**Mrpl48, Mitochondrial ribosomal protein L48, Rattus norvegicus**

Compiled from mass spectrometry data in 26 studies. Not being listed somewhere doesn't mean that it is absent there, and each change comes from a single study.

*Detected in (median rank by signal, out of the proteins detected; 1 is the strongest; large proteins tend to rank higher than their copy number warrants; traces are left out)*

- atrial cardiomyocytes — no. 1600 of 4400 (1 study)
- INS-1E cells — no. 2600 of 10000 (1 study)
- NR8383 cells — no. 2100 of 6000 (1 study)
- right ventricle — no. 2000 of 5300 (1 study)
- kidney tubules — no. 2200 of 5900 (1 study)
- cultured neuronal cells — no. 2300 of 6300 (1 study)
- heart left ventricle — no. 1800 of 3400 (3 studies, 1300 to 1900)
- heart — no. 2200 of 4600 (5 studies, 1900 to 2400)
- left ventricle — no. 2400 of 5400 (1 study)
- glomerulus — no. 2600 of 6200 (1 study)
- kidney — no. 3100 of 7300 (3 studies, 3100 to 3200)
- liver — no. 2700 of 5200 (2 studies, 2000 to 3300)
- left atrium — no. 2900 of 5600 (1 study)
- spinal cord — no. 3300 of 6900 (2 studies, 2100 to 4500)
- right atrium — no. 3100 of 5700 (1 study)
- R28 cells — no. 2700 of 4200 (1 study)
- INS-1 cells — no. 3100 of 5000 (1 study)
- neurointermediate lobe of pituitary — no. 4300 of 7300 (2 studies, 3900 to 4600)
- heart primordium — no. 4700 of 7200 (1 study)
- hippocampus — no. 5200 of 8500 (2 studies, 4900 to 5500)
- primitive heart tube — no. 4800 of 7100 (1 study)

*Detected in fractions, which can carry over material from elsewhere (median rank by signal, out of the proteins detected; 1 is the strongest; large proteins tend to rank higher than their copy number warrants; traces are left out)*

- INS-1E cells, membranes — no. 1200 of 9300 (1 study)
- INS-1E cells, nucleus — no. 1900 of 9300 (1 study)

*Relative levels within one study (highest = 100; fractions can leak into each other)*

- right ventricle 100, left ventricle 71, left atrium 48, right atrium 36
- fractions of INS-1E cells: membranes 100, nucleus 74, whole 42

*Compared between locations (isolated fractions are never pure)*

- membrane fraction vs total lysate — Rattus norvegicus INS-1E cells — 2x higher (n=3)
- nucleus vs total lysate — Rattus norvegicus INS-1E cells — 1.6x higher (n=3)
- right atrium vs right ventricle — heart tissue of rats — 2.7x lower (n=3)